SM 54:2;O3

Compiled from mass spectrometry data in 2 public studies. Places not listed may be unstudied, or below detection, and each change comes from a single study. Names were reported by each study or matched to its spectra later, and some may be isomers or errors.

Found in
* aortic valve (Homo sapiens) | 1 study
* liver (Mus musculus) | 1 study
* brain (Mus musculus) | 1 study

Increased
* fibrotic vs mildly diseased section — tricuspid aortic valve tissue from female patients with fibro-calcific aortic valve disease — 8.8-fold (n=6)
* calcific vs mildly diseased section — tricuspid aortic valve tissue from female patients with fibro-calcific aortic valve disease — 8.5-fold (n=6)
* calcific vs mildly diseased section — tricuspid aortic valve tissue from male patients with fibro-calcific aortic valve disease — 3-fold (n=8)